# Prox1, Prospero homeobox 1 in Rattus norvegicus

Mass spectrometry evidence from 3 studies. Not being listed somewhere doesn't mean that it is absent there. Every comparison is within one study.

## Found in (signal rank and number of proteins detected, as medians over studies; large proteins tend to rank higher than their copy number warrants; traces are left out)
- INS-1 cells  no. 2700 of 5000 (1 study)
- primitive heart tube  no. 4100 of 7100 (1 study)
- INS-1E cells  no. 6800 of 10000 (1 study)

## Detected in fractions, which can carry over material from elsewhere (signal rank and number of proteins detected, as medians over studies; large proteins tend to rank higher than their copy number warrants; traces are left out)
- INS-1E cells, nucleus  no. 2400 of 9300 (1 study)

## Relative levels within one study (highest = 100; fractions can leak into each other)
- fractions of INS-1E cells: nucleus 100, whole 10, membranes 7

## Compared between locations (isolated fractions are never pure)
- nucleus vs total lysate — Rattus norvegicus INS-1E cells — 9.3-fold higher (n=3)